== Rattus norvegicus A0A0G2JZJ9 (Uncharacterized protein) ==

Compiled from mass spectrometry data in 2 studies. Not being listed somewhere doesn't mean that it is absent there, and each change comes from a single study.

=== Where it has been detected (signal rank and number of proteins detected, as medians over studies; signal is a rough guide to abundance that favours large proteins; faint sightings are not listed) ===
spermatocytes; rank 1300 of 4300 (1 study)
spermatids; rank 1400 of 4200 (1 study)
Sertoli cells; rank 1500 of 4400 (1 study)
primitive heart tube; rank 4100 of 7100 (1 study)
heart primordium; rank 4500 of 7200 (1 study)